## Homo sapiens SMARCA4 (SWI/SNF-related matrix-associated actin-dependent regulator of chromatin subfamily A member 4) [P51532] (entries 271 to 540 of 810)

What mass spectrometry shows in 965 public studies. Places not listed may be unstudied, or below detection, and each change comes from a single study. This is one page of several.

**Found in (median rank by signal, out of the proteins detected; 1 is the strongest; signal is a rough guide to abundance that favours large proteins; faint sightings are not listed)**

  HSC-6 cells — rank 1100 of 3200 (1 study)
  KM12 cells — rank 1400 of 5500 (2 studies, 1100 to 1800)
  HMy2.C1R cells — rank 1700 of 7700 (1 study)
  cortical neurons — rank 910 of 2200 (1 study)
  HEK293 Flp-In cells — rank 1800 of 8400 (1 study)
  bone marrow plasma cells — rank 1400 of 4900 (2 studies, 640 to 2100)
  PEO1 cells — rank 1600 of 6300 (1 study)
  differentiated neural progenitor cells — rank 1500 of 5900 (1 study)
  MDA-MB-231 cells — rank 1400 of 4800 (30 studies, middle half 1200 to 2000)
  LN-229 cells — rank 650 of 1100 (1 study)
  MNT-1 cells — rank 1500 of 5800 (2 studies, 1000 to 2000)
  OVCAR-8 cells — rank 1600 of 6000 (3 studies, 950 to 2300)
  LS1034 cells — rank 1800 of 7900 (1 study)
  KM12C cells — rank 1700 of 6800 (1 study)
  HFF-1 cells (Homo sapiens with Human betaherpesvirus 5) — rank 1400 of 5100 (1 study)
  Panc 10.05 cells — rank 1500 of 5500 (1 study)
  Ishikawa cells — rank 1500 of 5400 (2 studies, 450 to 2500)
  testis — rank 1500 of 5700 (1 study)
  HFFF2 cells (Homo sapiens with Human betaherpesvirus 5) — rank 1700 of 6800 (1 study)
  LNCaP AI cells — rank 1700 of 6700 (1 study)
  MOLM-13 cells — rank 1600 of 5800 (3 studies, 920 to 1700)
  BT-474 cells — rank 1600 of 5800 (4 studies, 1300 to 2300)
  iPSC-derived myoblasts — rank 1600 of 5700 (1 study)
  U251 cells — rank 1700 of 6600 (2 studies, 1500 to 1900)
  MRC-5 cells — rank 1200 of 3500 (1 study)
  A375R cells — rank 1600 of 5600 (1 study)
  ARPE-19 cells — rank 1700 of 6600 (2 studies, 1400 to 2000)
  PNT1A cells — rank 1500 of 5300 (1 study)
  brain organoids (Homo sapiens with Oropouche virus) — rank 1500 of 5200 (1 study)
  cultured breast cell line — rank 1700 of 6900 (1 study)
  OVCAR-3 cells — rank 2000 of 8700 (2 studies, 1700 to 2200)
  EA.hy926 cells — rank 1900 of 7900 (2 studies, 1700 to 2100)
  2102Ep cells — rank 1200 of 3200 (1 study)
  astrocytes (Homo sapiens with Human immunodeficiency virus 1 with Severe acute respiratory syndrome coronavirus 2) — rank 1600 of 5600 (1 study)
  acute myeloid leukemia cells — rank 1400 of 4300 (1 study)
  umbilical cord blood — rank 990 of 2200 (1 study)
  A549-ACE2 cells — rank 1500 of 5100 (1 study)
  SK-N-BE(2)-C cells — rank 1500 of 4700 (1 study)
  cortical plate — rank 1100 of 2600 (1 study)
  vertebra bone marrow — rank 1600 of 5400 (1 study)
  A549-ACE2 cells (Homo sapiens with Severe acute respiratory syndrome coronavirus 2) — rank 1500 of 5200 (1 study)
  peripheral blood AML blasts — rank 1600 of 5500 (1 study)
  AC16 cells (Homo sapiens with Severe acute respiratory syndrome coronavirus 2) — rank 1400 of 4400 (1 study)
  AC16 cells — rank 1700 of 6500 (2 studies, 1700 to 1800)
  teratoma — rank 1300 of 3400 (1 study)
  lung adenocarcinoma cells — rank 1800 of 7100 (2 studies, 1400 to 2200)
  U2OS cells — rank 1500 of 5000 (19 studies, middle half 1200 to 2000)
  telencephalic organoids — rank 1700 of 5900 (1 study)
  RKO cells — rank 1600 of 5600 (8 studies, middle half 1300 to 1800)
  SKOV3-IP1 cells — rank 1700 of 6300 (1 study)
  HBEC3-KT cells — rank 1500 of 4600 (1 study)
  UPMM2 cells — rank 1200 of 3000 (1 study)
  UPMM3 cells — rank 1300 of 3200 (1 study)
  melanoma — rank 1900 of 7400 (2 studies, 1400 to 2400)
  enteroids — rank 1800 of 6300 (1 study)
  CD34+ hematopoietic stem/progenitor cells — rank 1900 of 7000 (1 study)
  SK-OV-3 cells — rank 1500 of 4400 (4 studies, 1500 to 3000)
  SCC-25 cells — rank 1300 of 3300 (1 study)
  heart — rank 1200 of 2800 (1 study)
  AsPC-1 cells — rank 1700 of 5300 (2 studies, 1200 to 2100)
  kidney cortex — rank 1800 of 6200 (1 study)
  OE33 cells — rank 1500 of 4600 (2 studies, 860 to 2200)
  tonsil — rank 1600 of 5000 (1 study)
  metastatic pancreatic ductal adenocarcinoma tumor — rank 1900 of 7000 (1 study)
  astrocytes (Homo sapiens with Severe acute respiratory syndrome coronavirus 2) — rank 1700 of 5600 (1 study)
  endometrium — rank 1500 of 4000 (1 study)
  pancreatic neuroendocrine neoplasm — rank 1900 of 7000 (1 study)
  placental villi — rank 1300 of 3200 (1 study)
  midbrain organoids — rank 1500 of 4400 (2 studies, 1400 to 1700)
  OKF6/TERT1 cells — rank 1500 of 4100 (1 study)
  DAOY cells — rank 1800 of 5900 (2 studies, 1700 to 1900)
  colon organoids — rank 1700 of 5400 (2 studies, 950 to 2500)
  MelJuSo cells — rank 1700 of 5000 (2 studies, 800 to 2600)
  hTERT RPE-1 cells — rank 2000 of 7100 (3 studies, 1200 to 2400)
  LS174T cells — rank 1600 of 4700 (2 studies, 1500 to 1700)
  LGG275 astrocytoma cells — rank 1700 of 5300 (1 study)
  OMM2.5 cells — rank 1400 of 3400 (1 study)
  Calu-3 cells — rank 2100 of 7400 (2 studies, 1100 to 3100)
  pancreatic duct-like organoids — rank 1700 of 5200 (2 studies, 1000 to 2400)
  organotypic epidermis — rank 2000 of 6700 (1 study)
  granulosa cells — rank 1700 of 5200 (2 studies, 1500 to 2000)
  SK-MEL-147 cells — rank 2200 of 8000 (1 study)
  thyroid — rank 1100 of 1900 (1 study)
  bone marrow mesenchymal stem cells — rank 2000 of 7100 (1 study)
  iPSC-derived cardiomyocytes — rank 1700 of 4600 (8 studies, middle half 1000 to 1900)
  NB4 cells — rank 1700 of 4900 (2 studies, 770 to 2600)
  germinal vesicle oocytes — rank 1900 of 6000 (1 study)
  peripheral blood leukemia cells — rank 1800 of 5600 (3 studies, 1600 to 1900)
  HepG2 cells — rank 1900 of 6000 (20 studies, middle half 1600 to 2200)
  SW1463 cells — rank 2300 of 8600 (1 study)
  valve interstitial cells — rank 2100 of 7600 (1 study)
  CuFi-5 cells — rank 1500 of 3700 (1 study)
  H1792 cells — rank 1300 of 2900 (1 study)
  1411H cells — rank 1100 of 2100 (1 study)
  BJ-5ta cells — rank 2000 of 6400 (1 study)
  hematopoietic stem cells — rank 1500 of 3500 (1 study)
  PC-3 cells — rank 1800 of 5200 (7 studies, 1000 to 2700)
  CD8+ T cells — rank 1300 of 2600 (1 study)
  limbal epithelial stem cells — rank 1600 of 4100 (1 study)
  stem cell-derived islets — rank 1700 of 4700 (1 study)
  patient-derived glioblastoma cells — rank 1600 of 4100 (1 study)
  DLD-1 cells — rank 1700 of 4200 (8 studies, middle half 1500 to 1700)
  LPS141 cells — rank 2300 of 8200 (1 study)
  HFF-1 cells — rank 2200 of 7200 (2 studies, 1400 to 3000)
  MCF10A cells — rank 2000 of 6300 (7 studies, 1200 to 2800)
  breast tumor — rank 1800 of 4600 (5 studies, 780 to 2200)
  placental villi (Homo sapiens with Zika virus) — rank 1500 of 3200 (1 study)
  dermal microvascular endothelial cells — rank 2100 of 6700 (2 studies, 970 to 3300)
  SK-MEL-2 cells — rank 2300 of 8000 (1 study)
  EGI-1 cells — rank 2000 of 5800 (1 study)
  AMO-1 cells — rank 1600 of 3900 (2 studies, 1500 to 1800)
  imBMEP-A cells — rank 1600 of 3500 (1 study)
  HT-1080 cells — rank 1800 of 4600 (4 studies, 1000 to 2400)
  AML cells — rank 2000 of 5800 (4 studies, 330 to 3500)
  liver sinusoidal endothelial cells — rank 2200 of 6800 (1 study)
  glioblastoma cells — rank 2200 of 6800 (4 studies, 960 to 4500)
  Huh1 cells — rank 2000 of 5900 (2 studies, 690 to 3400)
  skin tumor — rank 2200 of 6500 (1 study)
  skull bone marrow — rank 1800 of 4300 (1 study)
  glioma stem cells — rank 2300 of 7000 (3 studies, 1600 to 4200)
  SK-BR-3 cells — rank 2000 of 5600 (3 studies, 1600 to 2100)
  EBC-1 cells — rank 2300 of 7100 (1 study)
  MFM223 and MDA-MB-231 cells — rank 2300 of 6900 (1 study)
  colon mucosa — rank 1800 of 4200 (3 studies, 1500 to 2000)
  T47D cells — rank 2100 of 5700 (4 studies, 1400 to 2700)
  SK-MEL-239 cells — rank 1900 of 4700 (1 study)
  lung — rank 2600 of 8800 (3 studies, 2000 to 4200)
  T cells — rank 1700 of 4000 (5 studies, 1200 to 2200)
  cardiac organoids — rank 1900 of 5000 (2 studies, 1600 to 2200)
  NCI-H1650 cells — rank 1600 of 3300 (1 study)
  myotubes — rank 1900 of 4800 (1 study)
  NCI-H1975 cells — rank 2100 of 5500 (2 studies, 1300 to 2800)
  AGS cells — rank 2000 of 5300 (3 studies, 2000 to 2300)
  LX-2 cells — rank 2400 of 7300 (2 studies, 1800 to 3000)
  HPNE cells — rank 2000 of 4900 (1 study)
  endothelial cells — rank 1900 of 4300 (1 study)
  BLM cells — rank 2500 of 7700 (1 study)
  CD8+ CAR-T cells — rank 2300 of 6400 (1 study)
  pancreatic stellate cells — rank 1800 of 4200 (1 study)
  N/TERT keratinocytes — rank 1900 of 4700 (1 study)
  peripheral blood leukocytes — rank 1800 of 4100 (1 study)
  pelvis bone marrow — rank 2100 of 5500 (1 study)
  LNCaP-abl cells — rank 1200 of 1900 (1 study)
  trophectoderm stem cells — rank 1600 of 3000 (1 study)
  MIA PaCa-2 cells — rank 2300 of 6100 (8 studies, middle half 2000 to 3100)
  luminal progenitor cells — rank 2200 of 5800 (1 study)
  chronic lymphocytic leukemia cells — rank 1900 of 4000 (2 studies, 1400 to 2400)
  KURAMOCHI cells — rank 2100 of 5100 (1 study)
  OVSAHO cells — rank 2100 of 5000 (1 study)
  colon — rank 1900 of 4400 (4 studies, 1600 to 3300)
  astrocytes — rank 2000 of 4800 (2 studies, 1800 to 2200)
  ovarian carcinoma — rank 2000 of 4400 (1 study)
  esophagus — rank 2200 of 5800 (3 studies, 1500 to 2400)
  CD34+ bone marrow cells — rank 1900 of 4100 (1 study)
  colon cancer cells — rank 2300 of 6100 (1 study)
  osteoblasts — rank 2500 of 7100 (1 study)
  neutrophils — rank 1600 of 2900 (1 study)
  bone marrow stromal stem cells — rank 1800 of 3700 (1 study)
  A431 cells — rank 2700 of 7900 (3 studies, 1900 to 2800)
  MEG-01 cells — rank 2600 of 7300 (2 studies, 1600 to 3500)
  hCMEC/D3 cells — rank 2300 of 5500 (2 studies, 2000 to 2500)
  GAMG cells — rank 2500 of 7000 (2 studies, 2000 to 3000)
  WPMY-1 cells — rank 1700 of 3100 (1 study)
  peripheral blood mononuclear cells — rank 2400 of 6300 (3 studies, 2400 to 4600)
  iPSC-derived astrocytes — rank 2500 of 6800 (4 studies, 1700 to 2800)
  IGROV1 cells — rank 2200 of 5200 (1 study)
  patient-derived tumoroids — rank 2500 of 6600 (1 study)
  AML blasts — rank 2200 of 5000 (1 study)
  glioblastoma tumor — rank 1700 of 3100 (1 study)
  HFFF2 cells — rank 2600 of 6700 (1 study)
  HepAD38 cells — rank 2100 of 4400 (1 study)
  brain endothelial cells — rank 2900 of 8500 (1 study)
  A2780 cells — rank 2700 of 7300 (3 studies, 2700 to 3900)
  2-cell embryo — rank 2500 of 6100 (1 study)
  prostate cancer organoids — rank 2700 of 7100 (1 study)
  A549 cells — rank 2800 of 7200 (7 studies, 1300 to 4700)
  keratinocytes — rank 2100 of 4200 (4 studies, 1800 to 2700)
  HK-2 cells — rank 2200 of 4600 (2 studies, 1900 to 2500)
  RPE1 cells — rank 2300 of 5100 (2 studies, 1600 to 3100)
  A431/CCKBR cells — rank 1900 of 3500 (1 study)
  SiHa cells (Homo sapiens with Human papillomavirus type 16) — rank 2100 of 3900 (1 study)
  kidney endothelial cells — rank 3000 of 8500 (1 study)
  HUVEC — rank 2700 of 6500 (5 studies, 1900 to 3400)
  breast — rank 2700 of 6600 (2 studies, 980 to 4400)
  pericytes — rank 2700 of 6500 (1 study)
  aortic endothelial cells — rank 3100 of 8600 (1 study)
  HEK293A cells — rank 2200 of 4400 (1 study)
  stem cell-derived cardiomyocyte aggregates — rank 2100 of 4000 (1 study)
  stratum corneum — rank 2000 of 3500 (1 study)
  lung tumor — rank 2500 of 5700 (4 studies, 1800 to 4100)
  dental pulp stem cells — rank 2200 of 4400 (1 study)
  ES-2 cells — rank 2300 of 4800 (1 study)
  RPTEC/TERT1 cells — rank 2100 of 4000 (1 study)
  RCC4 cells — rank 2700 of 6300 (1 study)
  HPAF-II cells — rank 2400 of 4900 (1 study)
  lung endothelial cells — rank 3100 of 8500 (1 study)
  BeWo b30 cells — rank 2200 of 4000 (1 study)
  WM-266-4 cells — rank 1700 of 2500 (1 study)
  umbilical vein endothelial cells — rank 2600 of 5900 (3 studies, 2600 to 2800)
  bronchial epithelial cells (Homo sapiens with Severe acute respiratory syndrome coronavirus 2) — rank 2500 of 5400 (1 study)
  BT40 cells — rank 2400 of 4600 (1 study)
  pericytes (Homo sapiens with Severe acute respiratory syndrome coronavirus 2) — rank 2800 of 6500 (1 study)
  iPSC-derived endothelial cells — rank 2900 of 6700 (1 study)
  dentate gyrus — rank 2400 of 4900 (1 study)
  pheochromocytoma cells — rank 2100 of 3600 (1 study)
  podocytes — rank 1900 of 2900 (1 study)
  cardiac microtissue — rank 2000 of 3300 (1 study)
  hippocampal graft (Homo sapiens with Mus musculus) — rank 3100 of 7600 (1 study)
  NIH:OVCAR-3 cells — rank 2500 of 4900 (1 study)
  OV231 cells — rank 3000 of 7200 (1 study)
  143B cells — rank 2400 of 4500 (1 study)
  Huh7 xenograft tumor (Homo sapiens with Mus musculus) — rank 2400 of 4400 (1 study)
  pericytes (Homo sapiens with Human immunodeficiency virus 1 with Severe acute respiratory syndrome coronavirus 2) — rank 2900 of 6500 (1 study)
  KGN cells — rank 2300 of 4100 (3 studies, 2100 to 2500)
  HEL cells — rank 2700 of 5500 (1 study)
  MDA-MB-231-LM2 cells — rank 2700 of 5600 (1 study)
  bronchial epithelial cells (Homo sapiens with Severe acute respiratory syndrome-related coronavirus) — rank 2700 of 5400 (1 study)
  brain — rank 2600 of 5100 (3 studies, 2500 to 2900)
  synovial membrane — rank 3000 of 7000 (1 study)
  induced hepatocytes — rank 2800 of 5900 (1 study)
  intestinal epithelial cell monolayers — rank 2700 of 5500 (1 study)
  trophoblast stem cells — rank 2600 of 5200 (2 studies, 1600 to 3600)
  skeletal muscle fibers — rank 1900 of 2800 (2 studies, 1700 to 2200)
  head and neck squamous cell carcinoma tumor — rank 3500 of 9200 (1 study)
  H1975 cells — rank 2000 of 3000 (1 study)
  skin organoid epidermis — rank 3100 of 7100 (1 study)
  SCaBER cells — rank 2700 of 5400 (1 study)
  brain microvascular endothelial cells — rank 2600 of 4900 (5 studies, 2100 to 2800)
  nasal epithelium ALI culture — rank 2400 of 4300 (1 study)
  lymphoma cell lines — rank 3600 of 9100 (1 study)
  blood outgrowth endothelial cells — rank 3400 of 8300 (1 study)
  SW48 cells — rank 2200 of 3400 (1 study)
  pancreatic tumor epithelium — rank 2100 of 3200 (1 study)
  nasal epithelium ALI culture (Homo sapiens with Severe acute respiratory syndrome coronavirus 2) — rank 2500 of 4300 (1 study)
  pancreatic tumor — rank 3400 of 8200 (2 studies, 2800 to 4100)
  mobilized peripheral blood CD34+ cells — rank 3400 of 8300 (1 study)
  macrophages — rank 2400 of 3900 (1 study)
  mesangial cells — rank 3200 of 6800 (1 study)
  HFF-1 cells (Homo sapiens with Monkeypox virus) — rank 2100 of 3000 (1 study)
  pancreatic cancer cells — rank 3000 of 6300 (3 studies, 1500 to 3100)
  pelvis — rank 2800 of 5400 (1 study)
  blastocyst — rank 2900 of 5800 (1 study)
  cholangiocytes — rank 3300 of 7500 (1 study)
  spleen — rank 2200 of 3200 (1 study)
  monocytes — rank 2400 of 3900 (1 study)
  cardiac endothelial cells — rank 3600 of 8400 (1 study)
  Purkinje cells — rank 2300 of 3400 (1 study)
  liver endothelial cells — rank 3600 of 8400 (1 study)
  monocyte-derived macrophages — rank 3000 of 5800 (4 studies, 2400 to 3600)
  CD4+CCR6+ T cells — rank 2800 of 5000 (1 study)
  vertebra — rank 3000 of 5700 (1 study)
  hepatic stellate cells — rank 3100 of 6400 (1 study)
  monocyte-derived mature dendritic cells — rank 2400 of 3800 (1 study)
  ileum — rank 2300 of 3500 (1 study)
  skin — rank 2800 of 5000 (2 studies, 1900 to 3600)
  bronchial epithelial cells — rank 2900 of 5500 (1 study)
  pleura — rank 3000 of 5500 (1 study)
  CaOV3 cells — rank 2800 of 5000 (1 study)
  THP-1 macrophages — rank 3000 of 5500 (6 studies, 770 to 3600)
  mesenchymal stem cells — rank 3300 of 6900 (2 studies, 3100 to 3500)
  OV81.2 cells — rank 3400 of 7200 (1 study)
  adrenal gland — rank 3300 of 6900 (2 studies, 2600 to 4000)
  3D bone model — rank 2300 of 3300 (1 study)
  naive T cells — rank 3000 of 5400 (1 study)
  HUVEC-CS cells — rank 3100 of 5900 (1 study)
  leukemic stem/progenitor cells — rank 3600 of 7800 (1 study)
  H4 neuroglioma cells — rank 2400 of 3500 (1 study)
  iPSC-derived macrophages — rank 3500 of 7200 (2 studies, 2800 to 4100)
  skin-derived mast cells — rank 2600 of 4100 (1 study)
  bile duct — rank 2800 of 4600 (1 study)